# Pseudomonas aeruginosa parS – histidine kinase [Q9I2U4]

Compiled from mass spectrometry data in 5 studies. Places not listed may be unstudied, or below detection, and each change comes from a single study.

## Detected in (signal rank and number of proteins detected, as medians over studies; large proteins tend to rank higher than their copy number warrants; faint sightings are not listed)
- cultured cells (Pseudomonas aeruginosa with Pseudomonas phage WCHPA-P1): no. 1600 of 3400 (1 study)
- cultured cells: no. 2000 of 3300 (3 studies, 1800 to 2500)
- cultured cells (Pseudomonas aeruginosa with Pseudomonas phage phiKZ): no. 2100 of 3300 (1 study)

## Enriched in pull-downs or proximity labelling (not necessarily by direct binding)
- heme probe IW39 vs DMSO, cells grown in minimal medium, in probe-labelled, biotin-enriched proteins from Pseudomonas aeruginosa PAO1 cells: quantified only in MM probe (n=4)